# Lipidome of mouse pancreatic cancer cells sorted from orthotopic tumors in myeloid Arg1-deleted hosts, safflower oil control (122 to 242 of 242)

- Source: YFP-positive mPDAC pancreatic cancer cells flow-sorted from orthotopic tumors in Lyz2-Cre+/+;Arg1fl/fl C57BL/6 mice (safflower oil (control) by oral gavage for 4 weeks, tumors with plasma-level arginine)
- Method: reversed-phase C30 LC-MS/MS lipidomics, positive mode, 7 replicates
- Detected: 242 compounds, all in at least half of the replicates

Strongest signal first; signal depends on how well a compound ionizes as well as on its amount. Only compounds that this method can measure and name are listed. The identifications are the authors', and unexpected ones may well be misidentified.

- TG 16:0_18:0_24:0
- TG 16:2_22:4_22:4
- PE P-16:0/20:4
- PC 31:2
- HexCer 18:1;O2/16:0
- TG 16:0_18:1_24:0
- TG O-16:0_16:0_20:4
- TG 18:1_20:1_22:5
- PC O-36:3
- TG 18:1_18:1_24:0
- TG O-16:1_18:0_18:0
- TG 12:1_24:1_24:2
- PC 34:3
- SM 40:0;O2
- TG 18:2_18:2_24:4
- TG O-16:0_18:1_22:6
- TG 17:0_18:1_18:1
- TG O-16:0_18:0_18:2
- LPE 18:1
- TG 18:0_18:0_18:2
- TG 15:0_16:0_18:0
- PC O-34:3
- LPE 20:4
- PE O-38:8
- TG O-16:0_18:2_22:4
- SM 42:1;O2
- HexCer 42:2;O2
- LPC 18:2
- TG O-16:0_16:0_18:0
- PE O-40:8
- PE 20:4_16:0
- PC 16:0_18:1
- TG 18:0_18:1_24:0
- TG 20:4_20:4_22:6
- SM 36:4;O2
- HexCer 18:1;O2/24:0
- PC O-36:4
- PC O-34:0
- TG 18:0_18:1_22:6
- TG 16:2_34:2
- TG O-18:0_16:0_18:0
- TG 18:0_18:2_22:4
- TG 20:2_20:4_22:4
- TG O-16:0_16:0_18:2
- TG 16:0_18:2_20:5
- DG 18:0_20:4
- PC O-38:4
- PE-Cer 18:1;O2/16:0
- TG 16:0_18:2_20:4
- PC 16:0_16:0
- TG 16:0_18:1_20:1
- SM 34:0;O2
- TG 18:0_20:4_22:4
- LPC 16:0
- DG 18:0_18:2
- TG 16:0_18:2_24:0
- PE P-18:0/18:1
- TG 14:1_16:0_18:2
- TG 18:0_18:2_24:0
- PC 38:3
- DG 16:0_18:2
- PE P-16:0_18:2
- PA O-18:2_18:2
- TG 16:0_16:0_22:6
- TG 18:0_30:1
- TG 16:1_18:1_18:2
- PE 34:1
- TG 17:0_18:2_18:2
- PI 18:0_20:4
- TG 17:0_18:0_18:1
- SM 42:3;O2
- TG O-18:0_16:0_18:1
- TG 20:4_20:4_22:4
- TG 16:1_18:1_18:1
- PC 34:0
- PE 40:7
- TG 18:1_18:2_18:2
- TG 18:1_18:2_20:4
- Cer 18:1;O2/16:0
- PE P-16:0/22:6
- PE P-16:0_18:1
- PE 40:4
- PC 36:1
- PC O-36:2
- TG 16:0_18:2_18:3
- TG 16:1_18:2_20:3
- TG 14:0_22:0_22:4
- DG 18:2_18:2
- TG 18:1_18:2_20:3
- TG 16:1_18:1_24:0
- TG O-18:0_18:1_22:4
- TG 20:4_40:1
- TG O-20:0_16:0_18:1
- PA 18:1_24:1
- TG 14:0_18:2_22:6
- TG 18:1_18:1_26:1
- TG O-16:0_16:1_18:1
- TG 18:0_18:2_24:1
- PC 38:2
- TG 27:1_32:2
- TG 18:1_18:1_20:4
- TG O-16:0_20:4_20:4
- LPE 19:1
- SM 36:3;O2
- PC 38:5
- TG 22:6_40:5
- TG 16:1_18:2_22:6
- TG O-20:0_16:0_18:2
- TG 16:0_40:9
- SM 40:1;O2
- PC 32:1
- TG 15:0_16:0_16:0
- SM 42:2;O2
- PC 18:0_20:4
- TG 18:2_20:0_24:0
- PC 40:4
- TG 22:6_42:8
- TG 18:0_20:4_22:6
- TG 18:0_18:2_22:6
- Coenzyme Q9
- PC 40:5